PA4423 (Penicillin-binding protein activator) in Pseudomonas aeruginosa [Q9HVZ2]

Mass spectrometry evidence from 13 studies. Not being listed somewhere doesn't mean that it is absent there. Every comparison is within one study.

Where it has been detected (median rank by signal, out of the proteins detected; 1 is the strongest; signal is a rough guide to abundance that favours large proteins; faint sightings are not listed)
- cultured cells; #490 of 2800 (9 studies, middle half 340 to 530)
- intracellular in epithelial cells (Pseudomonas aeruginosa with Homo sapiens); #740 of 4200 (1 study)
- cultured cells (Pseudomonas aeruginosa with Pseudomonas phage WCHPA-P1); #760 of 3400 (1 study)
- cultured cells (Pseudomonas aeruginosa with Pseudomonas phage phiKZ); #1100 of 3000 (2 studies, 600 to 1600)

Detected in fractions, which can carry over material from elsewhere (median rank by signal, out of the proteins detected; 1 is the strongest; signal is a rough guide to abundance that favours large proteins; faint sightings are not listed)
- cultured cells, extracellular vesicles; #130 of 1500 (2 studies, 81 to 180)
- cultured cells, membranes; #110 of 430 (1 study)

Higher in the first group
- carbenicillin (4 h) vs untreated 4 h control — Pseudomonas aeruginosa clinical isolate LESB58 grown in cation-adjusted Mueller-Hinton broth — 1.8-fold (n=4)